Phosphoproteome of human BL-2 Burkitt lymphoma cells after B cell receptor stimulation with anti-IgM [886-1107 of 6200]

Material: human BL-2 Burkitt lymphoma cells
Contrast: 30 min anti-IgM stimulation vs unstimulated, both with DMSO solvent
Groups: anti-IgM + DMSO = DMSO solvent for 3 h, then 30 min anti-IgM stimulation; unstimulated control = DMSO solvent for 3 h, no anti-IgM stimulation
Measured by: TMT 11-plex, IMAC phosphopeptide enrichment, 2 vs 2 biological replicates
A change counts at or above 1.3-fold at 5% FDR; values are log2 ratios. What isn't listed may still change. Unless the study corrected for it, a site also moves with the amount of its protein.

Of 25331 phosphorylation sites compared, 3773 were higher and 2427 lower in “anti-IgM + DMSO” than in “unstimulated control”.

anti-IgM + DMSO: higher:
FGD6 S454 [Q6ZV73]: +1.5, 2/2 agree; RPL26 Y135 [P61254]: +1.5, 2/2 agree; PIK3AP1 S572 [Q6ZUJ8]: +1.5, 2/2 agree; CTDSPL2 S28 [Q05D32]: +1.5, 2/2 agree; PSD4 S1039 and/or T1043 [Q8NDX1]: +1.5, 2/2 agree; PA2G4 S363 [Q9UQ80]: +1.5, 2/2 agree; EIF5B S107 [O60841]: +1.5, 2/2 agree; MED17 S10 [Q9NVC6]: +1.5, 2/2 agree; RNF168 S134 [Q8IYW5]: +1.5, 2/2 agree.
PPFIBP2 S329 [Q8ND30]: +1.5, 2/2 agree; SBF2 S1104 [Q86WG5]: +1.5, 2/2 agree; PARP10 S431 [Q53GL7]: +1.5, 2/2 agree; MS4A1 T239 [P11836]: +1.5, 2/2 agree; INPP5D S136 [Q92835]: +1.5, 2/2 agree; UBAP2L Y858 [Q14157]: +1.5, 2/2 agree; MCM9 T1110 [Q9NXL9]: +1.5, 2/2 agree; RINL S527 [Q6ZS11]: +1.5, 2/2 agree; EPB41 S505 [P11171]: +1.5, 2/2 agree.
ABCF3 Y100 [Q9NUQ8]: +1.5, 2/2 agree; ARHGAP30 S689 [Q7Z6I6]: +1.5, 2/2 agree; STIP1 Y354 [P31948]: +1.5, 2/2 agree; ZDHHC5 S395 [Q9C0B5]: +1.5, 2/2 agree; NPAT S1296 [Q14207]: +1.5, 2/2 agree; MARCKSL1 T122 [P49006]: +1.5, 2/2 agree; GTF2F1 S203 [P35269]: +1.5, 2/2 agree; IL4R S336 [P24394]: +1.5, 2/2 agree; MEX3D S530 [Q86XN8]: +1.5, 2/2 agree.
HBS1L Y56 [Q9Y450]: +1.5, 2/2 agree; MTMR10 S569 [Q9NXD2]: +1.5, 2/2 agree; EHBP1 S1058 [Q8NDI1]: +1.5, 2/2 agree; ABL2 S936 [P42684]: +1.5, 2/2 agree; BZW1 S205 [Q7L1Q6]: +1.5, 2/2 agree; KMT2E S966 [Q8IZD2]: +1.5, 2/2 agree; MRE11 S668 [P49959]: +1.5, 2/2 agree; AVEN S261 [Q9NQS1]: +1.5, 2/2 agree; RBBP8 T450 [Q99708]: +1.5, 2/2 agree.
PHC2 S751 [Q8IXK0]: +1.5, 2/2 agree; SOS1 S1161 [Q07889]: +1.5, 2/2 agree; ARHGAP18 S263 [Q8N392]: +1.5, 2/2 agree; PHF23 S400 [Q9BUL5]: +1.5, 2/2 agree; TAF15 S375 [Q92804]: +1.5, 2/2 agree; MTMR10 S579 [Q9NXD2]: +1.5, 2/2 agree; REPS1 T478 [Q96D71]: +1.5, 2/2 agree; VAPB S158 [O95292]: +1.5, 2/2 agree; GATAD2B S340 [Q8WXI9]: +1.5, 2/2 agree.
RASAL3 S72 [Q86YV0]: +1.5, 2/2 agree; ARHGDIB Y24 [P52566]: +1.5, 2/2 agree; HYCC2 S313 [Q8IXS8]: +1.5, 2/2 agree; INPPL1 S916 [O15357]: +1.5, 2/2 agree; BLK S161 [P51451]: +1.5, 2/2 agree; NET1 S539 [Q7Z628]: +1.5, 2/2 agree; PHIP S1315 [Q8WWQ0]: +1.5, 2/2 agree; YJU2 S179 [Q9BW85]: +1.5, 2/2 agree; YKT6 T179 [O15498]: +1.5, 2/2 agree.
HGS Y286 [O14964]: +1.5, 2/2 agree; BMP2K S1107 [Q9NSY1]: +1.5, 2/2 agree; PHAX S164 [Q9H814]: +1.5, 2/2 agree; BMP2K S1114 [Q9NSY1]: +1.5, 2/2 agree; TPGS1 S266 [Q6ZTW0]: +1.5, 2/2 agree; CDK5RAP2 Y369 [Q96SN8]: +1.5, 2/2 agree; SNTB2 S222 [Q13425]: +1.5, 2/2 agree; RIF1 S1616 [Q5UIP0]: +1.5, 2/2 agree; ARL3 S5 [P36405]: +1.5, 2/2 agree.
CDK5RAP2 S1483 [Q96SN8]: +1.5, 2/2 agree; RPS2 T252 [P15880]: +1.5, 2/2 agree; ARFGAP2 Y445 [Q8N6H7]: +1.5, 2/2 agree; TACC1 S94 [O75410]: +1.5, 2/2 agree; GPRIN1 S471 [Q7Z2K8]: +1.5, 2/2 agree; ZBTB45 T419 [Q96K62]: +1.5, 2/2 agree; PIK3AP1 S682 [Q6ZUJ8]: +1.5, 2/2 agree; TSC2 S1730 [P49815]: +1.5, 2/2 agree; AGFG1 S162 [P52594]: +1.4, 2/2 agree.
VPS13C S3484 [Q709C8]: +1.4, 2/2 agree; OSER1 S125 [Q9NX31]: +1.4, 2/2 agree; FAM120A Y431 [Q9NZB2]: +1.4, 2/2 agree; DOCK8 S496 [Q8NF50]: +1.4, 2/2 agree; ACTB Y198 [P60709]: +1.4, 2/2 agree; PCM1 S1283 [Q15154]: +1.4, 2/2 agree; NUP214 S683 [P35658]: +1.4, 2/2 agree; WDR62 S49 [O43379]: +1.4, 2/2 agree; KIF20A S722 [O95235]: +1.4, 2/2 agree.
IL16 S845 [Q14005]: +1.4, 2/2 agree; OGA T709 [O60502]: +1.4, 2/2 agree; CLMN S419 [Q96JQ2]: +1.4, 2/2 agree; EPN2 S327 [O95208]: +1.4, 2/2 agree; CENPE S2651 [Q02224]: +1.4, 2/2 agree; CD2AP S80 [Q9Y5K6]: +1.4, 2/2 agree; NEU3 S423 [Q9UQ49]: +1.4, 2/2 agree; TUBAL3 Y110 [A6NHL2]: +1.4, 2/2 agree; HBS1L S49 [Q9Y450]: +1.4, 2/2 agree.
UBR4 T1761 [Q5T4S7]: +1.4, 2/2 agree; MARCKS T143 [P29966]: +1.4, 2/2 agree; KDM5C S151 [P41229]: +1.4, 2/2 agree; ZFP36 S60 [P26651]: +1.4, 2/2 agree; RNF123 S711 [Q5XPI4]: +1.4, 2/2 agree; MAP4K5 S174 [Q9Y4K4]: +1.4, 2/2 agree; EDC4 S1380 [Q6P2E9]: +1.4, 2/2 agree; SRCAP T2724 [Q6ZRS2]: +1.4, 2/2 agree; PCM1 S384 [Q15154]: +1.4, 2/2 agree.
TUT4 S54 [Q5TAX3]: +1.4, 2/2 agree; CACYBP Y199 [Q9HB71]: +1.4, 2/2 agree; ASXL2 S1154 [Q76L83]: +1.4, 2/2 agree; NELFE S37 [P18615]: +1.4, 2/2 agree; COIL S235 [P38432]: +1.4, 2/2 agree; ATP2B3 S1123 [Q16720]: +1.4, 2/2 agree; BCOR S1166 [Q6W2J9]: +1.4, 2/2 agree; MYL6B S16 [P14649]: +1.4, 2/2 agree; PPP4R3B Y745 [Q5MIZ7]: +1.4, 2/2 agree.
JMJD1C S317 [Q15652]: +1.4, 2/2 agree; RETREG1 S293 [Q9H6L5]: +1.4, 2/2 agree; ASPM S367 [Q8IZT6]: +1.4, 2/2 agree.

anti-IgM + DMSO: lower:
MDC1 T1800 [Q14676]: -1.2, 2/2 agree; MCM4 T110 [P33991]: -1.2, 2/2 agree; NPM1 T237 [P06748]: -1.2, 2/2 agree; NCAPH S81 [Q15003]: -1.2, 2/2 agree; CHAF1B T503 [Q13112]: -1.2, 2/2 agree; PRKAR2B T69 [P31323]: -1.2, 2/2 agree; BAZ2A S1184 [Q9UIF9]: -1.2, 2/2 agree; CABLES1 S291 [Q8TDN4]: -1.2, 2/2 agree; MKI67 T1719 [P46013]: -1.2, 2/2 agree; CC2D1A S208 [Q6P1N0]: -1.2, 2/2 agree; APBB1IP S531 [Q7Z5R6]: -1.2, 2/2 agree; UBR4 S1763 [Q5T4S7]: -1.2, 2/2 agree; HMMR S65 [O75330]: -1.2, 2/2 agree; DHX15 S15 [O43143]: -1.2, 2/2 agree; NCOR1 S1281 [O75376]: -1.2, 2/2 agree.
CDKN2AIP S382 [Q9NXV6]: -1.2, 2/2 agree; ZCCHC7 T226 [Q8N3Z6]: -1.2, 2/2 agree; MAP4K4 S715 [O95819]: -1.2, 2/2 agree; ZNF197 S421 [O14709]: -1.2, 2/2 agree; ITPRID2 S92 [P28290]: -1.2, 2/2 agree; EPRS1 T467 [P07814]: -1.2, 2/2 agree; PBK S5 [Q96KB5]: -1.2, 2/2 agree; NUMA1 T2000 [Q14980]: -1.2, 2/2 agree; SMCHD1 S1974 [A6NHR9]: -1.2, 2/2 agree; PARG S316 [Q86W56]: -1.2, 2/2 agree; RANBP2 T2613 [P49792]: -1.2, 2/2 agree; KIF18B S639 [Q86Y91]: -1.2, 2/2 agree; PHF2 S1059 [O75151]: -1.2, 2/2 agree; ASXL1 S430 [Q8IXJ9]: -1.2, 2/2 agree; KIF20B S1740 [Q96Q89]: -1.2, 2/2 agree.
PRDM2 S1359 [Q13029]: -1.2, 2/2 agree; ZNF800 S457 [Q2TB10]: -1.2, 2/2 agree; PHIP S1734 [Q8WWQ0]: -1.2, 2/2 agree; NCAPD2 S585 [Q15021]: -1.2, 2/2 agree; ARHGAP45 T603 [Q92619]: -1.2, 2/2 agree; PRRC2A T2076 [P48634]: -1.2, 2/2 agree; ZNF318 S1896 [Q5VUA4]: -1.2, 2/2 agree; ARAP1 S70 [Q96P48]: -1.2, 2/2 agree; EHBP1 S964 [Q8NDI1]: -1.2, 2/2 agree; POM121 S108 [Q96HA1]: -1.2, 2/2 agree; ZNF644 T1020 [Q9H582]: -1.2, 2/2 agree; KDM2A S562 [Q9Y2K7]: -1.2, 2/2 agree; MED1 S1401 [Q15648]: -1.2, 2/2 agree; DCP2 S329 [Q8IU60]: -1.2, 2/2 agree; ARAP2 S279 [Q8WZ64]: -1.2, 2/2 agree.
PRRC2B T1463 [Q5JSZ5]: -1.2, 2/2 agree; ROCK1 S1328 [Q13464]: -1.2, 2/2 agree; HSH2D S251 [Q96JZ2]: -1.2, 2/2 agree; ADNP S608 [Q9H2P0]: -1.2, 2/2 agree; NOP16 T144 [Q9Y3C1]: -1.2, 2/2 agree; TTK T33 [P33981]: -1.2, 2/2 agree; NBEAL2 S1301 [Q6ZNJ1]: -1.2, 2/2 agree; FGD6 S231 [Q6ZV73]: -1.2, 2/2 agree; PHF8 S802 [Q9UPP1]: -1.2, 2/2 agree; BCLAF1 S578 [Q9NYF8]: -1.2, 2/2 agree; TMPO T335 [P42167]: -1.2, 2/2 agree; LARP4B T732 [Q92615]: -1.2, 2/2 agree; NOLC1 T188 [Q14978]: -1.2, 2/2 agree; RIF1 S2339 [Q5UIP0]: -1.2, 2/2 agree; MSL1 T386 [Q68DK7]: -1.2, 2/2 agree.
BLM T125 [P54132]: -1.2, 2/2 agree; U2SURP S67 [O15042]: -1.2, 2/2 agree; TCOF1 T249 [Q13428]: -1.2, 2/2 agree; NDE1 T228 [Q9NXR1]: -1.2, 2/2 agree; VAPB T150 [O95292]: -1.2, 2/2 agree; ZNF281 T284 [Q9Y2X9]: -1.2, 2/2 agree; RALGPS2 S308 [Q86X27]: -1.2, 2/2 agree; DCAF1 S965 [Q9Y4B6]: -1.2, 2/2 agree; RRM2 T33 [P31350]: -1.2, 2/2 agree; BLM T114 [P54132]: -1.2, 2/2 agree; NUMA1 S1991 [Q14980]: -1.2, 2/2 agree; POLD3 T277 [Q15054]: -1.2, 2/2 agree; IRF2BP2 S318 [Q7Z5L9]: -1.2, 2/2 agree; NOP58 S483 [Q9Y2X3]: -1.2, 2/2 agree; FGD6 S1197 [Q6ZV73]: -1.2, 2/2 agree.
HIVEP3 S1970 [Q5T1R4]: -1.2, 2/2 agree; WASHC2A S680 [Q641Q2]: -1.2, 2/2 agree; RANBP2 T2153 [P49792]: -1.2, 2/2 agree; SRSF5 S86 [Q13243]: -1.2, 2/2 agree; TASOR2 S384 [Q5VWN6]: -1.2, 2/2 agree; ATXN2L S424 [Q8WWM7]: -1.2, 2/2 agree; UBAP2L S992 [Q14157]: -1.2, 2/2 agree; NKTR S274 [P30414]: -1.2, 2/2 agree; MIS18BP1 T603 [Q6P0N0]: -1.2, 2/2 agree; TPR T1677 [P12270]: -1.2, 2/2 agree; ARID1A S1225 [O14497]: -1.2, 2/2 agree; KIF20B S1756 [Q96Q89]: -1.2, 2/2 agree; HIVEP1 S130 [P15822]: -1.2, 2/2 agree; SH3BP2 S444 [P78314]: -1.2, 2/2 agree; HIVEP2 S1085 [P31629]: -1.2, 2/2 agree.
SCAF11 S1127 [Q99590]: -1.2, 2/2 agree; CDC25A S298 [P30304]: -1.2, 2/2 agree; RHBDF2 S325 [Q6PJF5]: -1.2, 2/2 agree; CLASP1 T711 [Q7Z460]: -1.2, 2/2 agree; MKI67 S1071 [P46013]: -1.2, 2/2 agree; ARHGAP11A T508 [Q6P4F7]: -1.1, 2/2 agree; PARG T322 [Q86W56]: -1.1, 2/2 agree; CCDC174 S197 [Q6PII3]: -1.1, 2/2 agree; NOLC1 T610 [Q14978]: -1.1, 2/2 agree; KANSL1 S994 [Q7Z3B3]: -1.1, 2/2 agree; AHCTF1 S2181 [Q8WYP5]: -1.1, 2/2 agree; RIF1 S2260 [Q5UIP0]: -1.1, 2/2 agree; RPRD2 S909 [Q5VT52]: -1.1, 2/2 agree; MDC1 T1589 [Q14676]: -1.1, 2/2 agree; DOCK2 T1786 [Q92608]: -1.1, 2/2 agree.
LRCH1 S551 [Q9Y2L9]: -1.1, 2/2 agree; SP2 T550 [Q02086]: -1.1, 2/2 agree; HELLS S503 [Q9NRZ9]: -1.1, 2/2 agree; CDC20 S41 [Q12834]: -1.1, 2/2 agree; CUX1 S898 [P39880-3]: -1.1, 2/2 agree; NOLC1 T607 [Q14978]: -1.1, 2/2 agree.